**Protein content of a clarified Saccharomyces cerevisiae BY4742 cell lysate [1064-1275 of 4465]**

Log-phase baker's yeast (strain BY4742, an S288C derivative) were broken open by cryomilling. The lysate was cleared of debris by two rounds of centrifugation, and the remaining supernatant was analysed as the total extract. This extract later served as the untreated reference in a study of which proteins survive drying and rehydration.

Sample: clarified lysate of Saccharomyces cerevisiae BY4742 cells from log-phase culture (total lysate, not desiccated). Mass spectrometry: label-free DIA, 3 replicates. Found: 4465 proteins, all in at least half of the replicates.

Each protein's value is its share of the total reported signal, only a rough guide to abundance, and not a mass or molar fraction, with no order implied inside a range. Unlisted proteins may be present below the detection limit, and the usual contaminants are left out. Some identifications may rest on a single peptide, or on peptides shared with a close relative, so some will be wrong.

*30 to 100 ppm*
AGE2
AIM17
AIM29
AIM45
ALO1
APE4
APL5
ARC18
ATP15
ATP3
ATP5
BEM2
BET1
BMS1
BNA7
BNI1
BNI5
BUD20
CAF40
CBR1
CEG1
CET1
CKA1
COX17
CPA1
CRH1
CTR9
CUE5
CYC8
DAD3
DAL7
DBP9
DID2
DNF1
DPH2
DUG2
DUS3
EAP1
ECM16
EFM4
EFM6
EFR3
EIS1
EMP47
ERG1
FAP7
FCP1
GAL83
GCD1
GCD14
GCV2
GDA1
GIM4
GIP4
GRE2
GSH1
GYP5
HCA4
HEM12
HGH1
HIS6
HSP26
HXT3
INM1
INP53
IST2
ISW1
KAP104
KEL3
KRR1
KTI12
LHS1
LSB3
LSC2
LSM4
MAK3
MAK5
MCM3
MCM5
MDM20
MDY2
MNN2
MNN9
MOT2
MPP10
MRPS8
MSH2
MYO3
NAB6
NAS6
NAT5
NET1
NMD5
NOB1
NOP14
NOP53
NOP9
NOT3
NPL6
NPY1
NQM1
NSA1
PAN1
PAP1
PAR32
PBP4
PCS60
PDR16
PDX1
PET9
PHO81
PHO88
PMU1
PPH21
PRE4
PRM15
PSP2
PUS7
PYK2
RAP1
RCL1
RDL2
REI1
REP1
RFA2
RGI1
RIA1
RPA14
RPB11
RPB7
RPB9
RPC17
RPC19
RPC37
RPF1
RRP1
RRP12
RRP14
RRP45
RRP6
RRP9
RTT10
SCH9
SCP1
SCS2
SEM1
SKI2
SKI3
SKI6
SKI8
SLK19
SLX9
SMB1
SOF1
SPB1
SPF1
SRM1
SRP68
SRP72
SSP120
STV1
SUC2
SVL3
SYH1
TAF12
TAN1
TFG1
TOH1
TOM70
TOS1
TRM1
TRM44
TRM5
TRS31
TSL1
TY1B-DR3
TY1B-NL1
TY2B-DR1
UBA4
UBC4
UBP2
UFD1
USO1
UTP4
UTP5
UTP6
UTP7
UTP8
UTR4
VAC8
VAM7
WBP1
XPT1
YBL028C
YBT1
YCK2
YCP4
YCR016W
YCR090C
YCR102C
YER010C
YFH7
YFR006W
YGR210C
YIP3
YMR178W
YND1
YPR127W
YPR148C
YRA2
YRB2
YVH1